## C3 – Complement C3, Macaca mulatta

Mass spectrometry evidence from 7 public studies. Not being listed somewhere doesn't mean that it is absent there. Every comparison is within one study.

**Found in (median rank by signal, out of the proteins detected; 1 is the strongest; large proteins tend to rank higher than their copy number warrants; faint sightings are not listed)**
* aqueous humor; #6 of 170 (1 study)
* cerebrospinal fluid; #14 of 750 (1 study)
* seminal plasma; #38 of 1600 (1 study)
* femoral vein; #140 of 3300 (1 study)
* uterus; #180 of 4800 (1 study)
* femoral artery; #170 of 3500 (1 study)
* carotid artery; #260 of 4500 (1 study)
* fallopian tube; #340 of 6400 (1 study)
* spleen; #360 of 6400 (1 study)
* liver; #380 of 4900 (1 study)
* ovary; #1400 of 4400 (1 study)
* entorhinal cortex; #880 of 1300 (1 study)
* adrenal gland; #4600 of 7100 (1 study)
* thymus; #4600 of 6800 (1 study)

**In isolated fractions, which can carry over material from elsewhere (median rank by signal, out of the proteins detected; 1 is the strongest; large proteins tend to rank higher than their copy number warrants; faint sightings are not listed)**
* blood plasma, depleted of abundant proteins; #1 of 300 (1 study)
* amniotic fluid, depleted of abundant proteins; #10 of 1300 (1 study)

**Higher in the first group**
* rejection ongoing vs surviving non-rejected graft — aqueous humor of rhesus macaques with porcine corneal xenografts — 1.8-fold (n=5)
* graft rejection vs surviving non-rejected graft — aqueous humor of rhesus macaques with porcine corneal xenografts — 1.7-fold (n=5)